# Pex2 Peroxisome biogenesis factor 2 in Mus musculus

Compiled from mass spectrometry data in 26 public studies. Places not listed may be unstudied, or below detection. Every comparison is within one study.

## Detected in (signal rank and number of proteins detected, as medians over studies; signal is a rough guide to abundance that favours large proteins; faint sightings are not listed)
- MIN6 cells — rank 1400 of 8300 (1 study)
- quadriceps muscle — rank 2100 of 4000 (1 study)
- subcutaneous adipose tissue — rank 3300 of 8700 (1 study)
- hepatocytes — rank 3200 of 7700 (2 studies, 2800 to 3700)
- visceral adipose tissue — rank 3500 of 8700 (1 study)
- kidney tubules — rank 3600 of 6100 (2 studies, 3000 to 4200)
- IMG microglial cells — rank 4200 of 7300 (1 study)
- hypothalamus — rank 4000 of 6300 (1 study)
- heart — rank 3900 of 5900 (1 study)
- liver — rank 4400 of 7500 (6 studies, 850 to 5500)
- pancreatic islets — rank 4700 of 8500 (2 studies, 4400 to 4900)
- mini-oocytes — rank 3900 of 6000 (1 study)
- primary neurons — rank 5000 of 9200 (1 study)
- brown adipose tissue — rank 4800 of 7900 (1 study)
- neural progenitor cells — rank 4300 of 6300 (1 study)
- kidney — rank 4800 of 7400 (3 studies, 3100 to 6300)
- lung — rank 6000 of 9700 (1 study)
- hepatoma cells — rank 5900 of 8600 (1 study)
- embryonic fibroblasts — rank 6100 of 8800 (1 study)

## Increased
- primary CD4+ T cells from mice transduced with an empty vector | CD3/CD28 activation for 24 h vs non-stimulated, empty vector | quantified only in Control 24 h (n=4)
- primary CD4+ T cells from mice transduced with an empty vector | CD3/CD28 activation for 48 h vs non-stimulated, empty vector | quantified only in Control 48 h (n=4)
- cytoplasmic fraction of livers from 3-month-old C57BL/6 mice | hepatocyte-specific Atg7 knockout vs control | 4.6-fold

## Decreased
- livers of adult female mice after 24 h fasting | hepatocyte Tsc1 knockout with RagA GTP vs wild type | 1.5-fold (n=4)